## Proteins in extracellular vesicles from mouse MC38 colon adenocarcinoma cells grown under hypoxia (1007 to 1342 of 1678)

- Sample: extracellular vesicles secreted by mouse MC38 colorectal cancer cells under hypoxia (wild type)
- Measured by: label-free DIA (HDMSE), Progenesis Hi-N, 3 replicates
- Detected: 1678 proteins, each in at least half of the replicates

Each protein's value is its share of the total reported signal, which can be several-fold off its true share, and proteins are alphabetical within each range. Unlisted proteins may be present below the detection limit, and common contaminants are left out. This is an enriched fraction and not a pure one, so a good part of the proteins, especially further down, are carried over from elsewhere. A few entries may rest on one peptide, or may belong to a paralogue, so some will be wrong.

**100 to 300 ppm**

| Gene | Usual location |
| --- | --- |
| Anxa11 | cytoplasm and melanosome |
| Anxa3 |  |
| Arid1a | nucleus |
| Arpc5 | cytoplasm and cytoskeleton |
| Atp1a2 | membrane and cell membrane |
| Atp2b1 | cell membrane and basolateral cell membrane |
| Atp7a | Golgi and cell membrane |
| Atxn10 | cytoplasm and perinuclear region |
| B3gnt7 | Golgi |
| Baz1b | nucleus |
| Bicdl2 |  |
| Birc6 | Golgi and endosome |
| Bub3 | nucleus and chromosome |
| Cabin1 |  |
| Cacna1e | membrane |
| Capn2 | cytoplasm and cell membrane |
| Cdh13 | cell membrane and cytoplasm |
| Ctsa | lysosome |
| Dnhd1 | cell projection and cilium |
| Dsg3 | cell membrane and cell junction |
| Elavl3 |  |
| Ercc6 | nucleus and chromosome |
| Fam151b |  |
| Fcgbp |  |
| Fyn | cytoplasm and nucleus |
| Gcc2 | cytoplasm and Golgi |
| Glod4 | mitochondrion |
| Lcp1 | cytoplasm and cytoskeleton |
| Ly75 | membrane |
| Mndal | nucleus |
| Myh10 | cell projection and lamellipodium |
| Nae1 | cell membrane |
| Nsfl1c | nucleus and Golgi |
| Pabpc4 |  |
| Pcnx3 | membrane |
| Pikfyve | endosome membrane and early endosome membrane |
| Polr2b | nucleus |
| Qdpr |  |
| Rai2 |  |
| Rb1cc1 | nucleus and cytoplasm |
| Rnmt | nucleus |
| Rpl31 | cytoplasm |
| Septin1 | cytoplasm and cytoskeleton |
| Shoc1 | chromosome |
| Sord | mitochondrion and cell projection |
| Stk |  |
| Thbs4 | endoplasmic reticulum and sarcoplasmic reticulum |
| Timm8a2 | mitochondrion |
| Tpp1 | lysosome and melanosome |
| Trmt5 | mitochondrion and nucleus |
| Trnt1 | mitochondrion and cytoplasm |
| Tsg101 | cytoplasm and early endosome membrane |
| Ube2n | nucleus and cytoplasm |

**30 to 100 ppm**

| Symbol | Usual location |
| --- | --- |
| Abca7 | cell membrane and Golgi |
| Abcc4 | basolateral cell membrane and apical cell membrane |
| Acat2 | cytoplasm and cytosol |
| Acta2 | cytoplasm and cytoskeleton |
| Actl6a | nucleus |
| Adamts1 | secreted and extracellular space |
| Add3 | cytoplasm and cytoskeleton |
| Adss1 | cytoplasm and membrane |
| Afg2a | cytoplasm and mitochondrion |
| Aga | lysosome |
| Ahcyl1 | endoplasmic reticulum and cytoplasm |
| Akap6 |  |
| Akap9 | Golgi and cytoplasm |
| Aldob | cytoplasm and cytosol |
| Amph | cytoplasmic vesicle and secretory vesicle |
| Angel2 |  |
| Ankrd17 | cytoplasm and nucleus |
| Ankrd34c |  |
| Ap2m1 | cell membrane and membrane |
| Arf4 | Golgi and membrane |
| Arhgap5 | cytoplasm and cell membrane |
| Atad1 | mitochondrion and peroxisome |
| Atp1b1 | cell membrane and apical cell membrane |
| Atp4a | apical cell membrane |
| Atp6v1b1 | apical cell membrane and basolateral cell membrane |
| Atp6v1e2 |  |
| Atr | nucleus and chromosome |
| B3gntl1 | cytoplasm |
| B4galnt2 | Golgi |
| BC035947 |  |
| Bmp1 | Golgi and secreted |
| C1orf50 |  |
| Cad | cytoplasm and nucleus |
| Cap1 | cell membrane |
| Ccdc88b | membrane and cytoplasm |
| Cct6b | cytoplasm |
| Cdc37 | cytoplasm |
| Cgn | cell junction and tight junction |
| Chmp5 | cytoplasm and cytosol |
| Cldn3 | cell junction and tight junction |
| Clpp | mitochondrion |
| Cndp2 | cytoplasm |
| Cnga1 | cell membrane |
| Cntrl | cytoplasm and cytoskeleton |
| Cope | cytoplasm and Golgi |
| Copg1 | cytoplasm and cytosol |
| Cops6 | cytoplasm and nucleus |
| Cpn1 | secreted and extracellular space |
| Cpne5 | perikaryon and cell projection |
| Cpne8 |  |
| Cpne9 |  |
| Ctnna2 | cell membrane and cytoplasm |
| Ctr9 | nucleus |
| Cul4a |  |
| Cyp39a1 | endoplasmic reticulum and microsome membrane |
| D1Pas1 |  |
| Dapk1 |  |
| Dars1 | cytoplasm |
| Ddx60 |  |
| Dhx57 |  |
| Dmd | cell membrane and sarcolemma |
| Dmkn | secreted |
| Dnah1 | cytoplasm and cytoskeleton |
| Dnajb11 | endoplasmic reticulum |
| Dnm1l | cytoplasm and cytosol |
| Dock7 | cell projection and axon |
| Dpp7 | lysosome and cytoplasmic vesicle |
| Dsc2 | cell membrane and cell junction |
| Efcab3 |  |
| Eif2b3 |  |
| Eif2b5 | cytoplasm and cytosol |
| Eif2s3x | cytoplasm and cytosol |
| Emilin2 | secreted and extracellular space |
| Epb41l5 | cytoplasm and cell junction |
| Evi5l |  |
| Exoc2 | midbody and midbody ring |
| Exoc4 | midbody and midbody ring |
| Exosc2 | cytoplasm and nucleus |
| Fbp2 | cell junction and cytoplasm |
| Fermt1 | cytoplasm and cytoskeleton |
| Flnc | cytoplasm and membrane |
| Fntb |  |
| Focad | cell junction and focal adhesion |
| Frem2 | cell membrane |
| Galns | lysosome |
| Galnt5 | Golgi |
| Gbe1 |  |
| Gbp10 |  |
| Gfus |  |
| Glo1 |  |
| Gmppa | cytoplasm |
| Gmps | cytoplasm and cytosol |
| Gna12 | cell membrane and lateral cell membrane |
| Gnpat | peroxisome |
| Golm1 | Golgi |
| Gpc6 | cell membrane and secreted |
| Grin3a | cell membrane and postsynaptic cell membrane |
| Grwd1 | nucleus and nucleolus |
| Gsta4 | cytoplasm |
| Gtf3c1 | nucleus |
| H2az2 | nucleus and chromosome |
| Hars2 | mitochondrion |
| Hdhd2 |  |
| Hebp2 | cytoplasm and mitochondrion |
| Hnrnpu | nucleus and chromosome |
| Hnrnpul2 | nucleus |
| Hook3 | cytoplasm and cytoskeleton |
| Hspa13 | microsome and endoplasmic reticulum |
| Hspa1a | cytoplasm and nucleus |
| Hspa4l | cytoplasm and nucleus |
| Iah1 |  |
| Iars1 | cytoplasm and cytosol |
| Ipo9 | cytoplasm and nucleus |
| Iqgap2 |  |
| Iqgap3 |  |
| Ist1 | cytoplasmic vesicle and cytoplasm |
| Itgav | cell membrane and cell junction |
| Itm2b | Golgi and cell membrane |
| Kalrn | cytoplasm and cytoskeleton |
| Kat6b | nucleus |
| Kdm7a | nucleus |
| Kics2 | lysosome |
| Kif20b | nucleus and cytoplasm |
| Kirrel1 | cell membrane |
| Kpna3 | cytoplasm and nucleus |
| Krt18 | nucleus and cytoplasm |
| Krt7 |  |
| Ktn1 | endoplasmic reticulum |
| Lama3 | secreted and extracellular space |
| Lamp2 | lysosome and endosome membrane |
| Lars1 | cytoplasm |
| Lmna | nucleus and nucleoplasm |
| Lmnb1 | nucleus |
| Lrp6 | cell membrane and endoplasmic reticulum |
| Lsm8 | nucleus |
| Luzp1 | cytoplasm and cytoskeleton |
| Lztfl1 | cytoplasm |
| Macroh2a1 | nucleus and chromosome |
| Man2b2 | secreted |
| Mapk10 | cytoplasm and membrane |
| Marcksl1 | cytoplasm and cytoskeleton |
| Mat2a |  |
| Matr3 | nucleus |
| Mcm2 | nucleus and chromosome |
| Met | membrane |
| Mocos |  |
| Mrgbp | nucleus |
| Mta2 | nucleus |
| Myh1 | cytoplasm and myofibril |
| Myh3 | cytoplasm and myofibril |
| Myh7 | cytoplasm and myofibril |
| Myl3 |  |
| Myo10 | cytoplasm and cytosol |
| Napsa | secreted |
| Nckap1 | cell membrane and cell projection |
| Nebl |  |
| Nedd4 | cytoplasm and nucleus |
| Nedd4l | cytoplasm and Golgi |
| Niban1 | cytoplasm and membrane |
| Ninl | cytoplasm and cytoskeleton |
| Nmt1 | cytoplasm and cytosol |
| Nol4 | nucleus and nucleolus |
| Nrbp1 | cytoplasm and cell cortex |
| Nrp2 | membrane |
| Nsd2 | nucleus and chromosome |
| Nt5c2 | cytoplasm and cytosol |
| Numa1 | nucleus and nucleoplasm |
| P4ha1 | endoplasmic reticulum |
| Papss1 |  |
| Parp1 | chromosome and nucleus |
| Patj | cell junction and tight junction |
| Pdia6 | endoplasmic reticulum and cell membrane |
| Pfdn4 |  |
| Pfkp | cytoplasm |
| Pgam1 |  |
| Pgm2 | cytoplasm and cytosol |
| Pgm2l1 | cytoplasm and cytosol |
| Phax | nucleus and nucleoplasm |
| Pls1 | cytoplasm and cell projection |
| Pnpla1 | cytoplasm |
| Polr1c | nucleus and cytoplasm |
| Ppm1b | cytoplasm and cytosol |
| Ppp2r1b |  |
| Ppp3ca | cytoplasm and cell membrane |
| Ppp3cb | cytoplasm |
| Ppp4r3a | cytoplasm and cytoskeleton |
| Ppp6c | mitochondrion and cytoplasm |
| Prkci | cytoplasm and membrane |
| Prpsap2 |  |
| Psap | secreted and lysosome |
| Psenen | endoplasmic reticulum and Golgi |
| Psmc3ip | nucleus |
| Psmd1 |  |
| Psmd14 |  |
| Ptprk | membrane |
| Puf60 | nucleus |
| Qars1 | cytoplasm and cytosol |
| Qsox2 | membrane |
| Rab14 | recycling endosome and early endosome membrane |
| Rab3gap2 | cytoplasm and endoplasmic reticulum |
| Rad21 | nucleus and chromosome |
| Rad23b | nucleus and cytoplasm |
| Rai14 | cytoplasm and cytoskeleton |
| Ran | nucleus and cytoplasm |
| Ranbp2 | nucleus and nuclear pore complex |
| Rap1gds1 | cytoplasm and cytosol |
| Rasl2 |  |
| Rassf6 |  |
| Rbbp7 | nucleus |
| Rcvrn | photoreceptor inner segment and cell projection |
| Rhoa | cell membrane and cytoplasm |
| Rhog | cell membrane |
| Rigi | cytoplasm and cell projection |
| Rock2 | cytoplasm and cell membrane |
| Rpl11 | nucleus and nucleolus |
| Rpl27a | cytoplasm |
| Rpl35a | cytoplasm |
| Rpl7a | cytoplasm |
| Rps10 | cytoplasm and nucleus |
| Rps15 | cytoplasm |
| Rps7 | cytoplasm and cytoskeleton |
| Rsf1 |  |
| Ryr2 | sarcoplasmic reticulum membrane |
| S100a13 | cytoplasm and secreted |
| Samhd1 | nucleus and chromosome |
| Samsn1 | nucleus and cytoplasm |
| Sart1 | nucleus |
| Scpep1 | secreted |
| Sec23a | cytoplasmic vesicle and copii-coated vesicle membrane |
| Sema3c | secreted |
| Serpinb6 | cytoplasm |
| Serpinb7 | cytoplasm |
| Sfpq | nucleus and cytoplasm |
| Sgsh |  |
| Skint6 | membrane |
| Slc17a9 | cytoplasmic vesicle and secretory vesicle |
| Slc25a5 | mitochondrion and membrane |
| Slit2 | secreted |
| Smarce1 | nucleus |
| Snap25 | cytoplasm and perinuclear region |
| Snrnp200 | nucleus |
| Snrpf | cytoplasm and cytosol |
| Snx2 | early endosome membrane and cell projection |
| Spo11 | nucleus |
| Src | cell membrane and mitochondrion |
| Srp14 | cytoplasm |
| Srrt | nucleus and nucleoplasm |
| Stam | cytoplasm and early endosome membrane |
| Strn3 | cytoplasm and membrane |
| Stxbp1 | cytoplasm and cytosol |
| Supt3 |  |
| Tenm4 | cell membrane and cell projection |
| Tmem176b | nucleus |
| Tmem245 | membrane |
| Tmem25 | late endosome and lysosome |
| Tnpo2 | cytoplasm and nucleus |
| Tp53bp1 | nucleus and chromosome |
| Tpd52 |  |
| Tpm1 | cytoplasm and cytoskeleton |
| Tspan6 | membrane |
| Ttc38 |  |
| Txnl1 | cytoplasm and nucleus |
| Uap1l1 |  |
| Uba1y |  |
| Ubb | cytoplasm and nucleus |
| Ubr4 | cytoplasm and cytoskeleton |
| Uchl4 | cytoplasm |
| Usp15 | cytoplasm and nucleus |
| Usp9x | cytoplasm and cytosol |
| Usp9y |  |
| Uxt | cytoplasm and nucleus |
| Vamp3 | early endosome membrane and recycling endosome membrane |
| Vat1 | cytoplasm and mitochondrion |
| Vmn2r77 |  |
| Vps13b | recycling endosome membrane and cytoplasmic vesicle |
| Vps4b | late endosome membrane |
| Wdr55 | nucleus and nucleolus |
| Wwc1 | cytoplasm and perinuclear region |
| Ybx3 | cytoplasm and nucleus |
| Yme1l1 | mitochondrion |
| Zfyve1 | Golgi and endoplasmic reticulum |
| Zfyve9 |  |
| Znf518a | nucleus |